Mus musculus Omd (Osteomodulin) [O35103]

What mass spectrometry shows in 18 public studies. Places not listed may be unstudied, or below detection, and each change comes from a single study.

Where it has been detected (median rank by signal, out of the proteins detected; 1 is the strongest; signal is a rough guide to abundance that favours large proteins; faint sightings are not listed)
• trachea | rank 350 of 1300 (1 study)
• cerebrospinal fluid | rank 580 of 1900 (4 studies, 410 to 1000)
• calvaria | rank 950 of 4600 (1 study)
• blood plasma | rank 1100 of 2400 (1 study)
• cochlea | rank 870 of 1300 (1 study)
• forearm bone | rank 2000 of 6400 (1 study)
• blood myeloid cells | rank 2000 of 6000 (1 study)
• tendon | rank 1800 of 3600 (1 study)
• nucleus pulposus | rank 2100 of 4300 (1 study)
• pelvis | rank 3500 of 6100 (1 study)
• embryonic fibroblasts | rank 4600 of 8800 (1 study)
• primary myoblasts | rank 3900 of 6000 (1 study)

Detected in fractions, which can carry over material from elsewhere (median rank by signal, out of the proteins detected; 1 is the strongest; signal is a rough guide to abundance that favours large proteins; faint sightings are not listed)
• MC3T3-E1 osteoblasts, extracellular vesicles | rank 160 of 650 (1 study)
• B16-F10 cells, extracellular vesicles | rank 390 of 1300 (1 study)

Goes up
• trametinib plus nintedanib (3 days) vs untreated — secreted proteins in concentrated culture supernatant of mouse 9091 pancreatic cancer cells — 6.3x (n=3)
• trametinib plus nintedanib (7 days) vs untreated — secreted proteins in concentrated culture supernatant of mouse 9091 pancreatic cancer cells — 17x (n=3)
• A30P alpha-synuclein transgenic vs wild type, at 18 months of age — cerebrospinal fluid of mice — 1.8x (n=6)

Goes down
• 450 mOsm/l medium vs 350 mOsm/l control, both at 37 °C — quiescent primary lung fibroblasts from mice, grown to confluence in culture — 2.2x (n=2)
• 32 °C vs 37 °C, both in 350 mOsm/l medium — quiescent primary lung fibroblasts from mice, grown to confluence in culture — 1.6x (n=2)

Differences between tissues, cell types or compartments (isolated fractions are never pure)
• tendon vs central muscle — soleus muscle of mice, dissected into parts — quantified only in tendon (n=4)
• tendon vs muscle-tendon junction — soleus muscle of mice, dissected into parts — quantified only in tendon (n=4)